## Staphylococcus aureus SAUSA300_1510, 5-formyltetrahydrofolate cyclo-ligase [A0A0H2XE16]

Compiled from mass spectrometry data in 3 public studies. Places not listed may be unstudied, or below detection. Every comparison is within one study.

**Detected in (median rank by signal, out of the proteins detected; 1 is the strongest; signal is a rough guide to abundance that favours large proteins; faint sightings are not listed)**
- cultured cells	no. 1100 of 1900 (2 studies, 1000 to 1200)

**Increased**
- 6 h vs 3 h of growth [cells of Staphylococcus aureus USA300 LAC grown in TSB]: 2.1-fold (n=4)
- 16 h vs 3 h of growth [cells of Staphylococcus aureus USA300 LAC grown in TSB]: 3.2-fold (n=4)

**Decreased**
- 500 µM 2,2-dipyridyl (6 h) vs untreated [Staphylococcus aureus USA300 LAC wild-type cells grown in TSB]: 2.7-fold (n=3)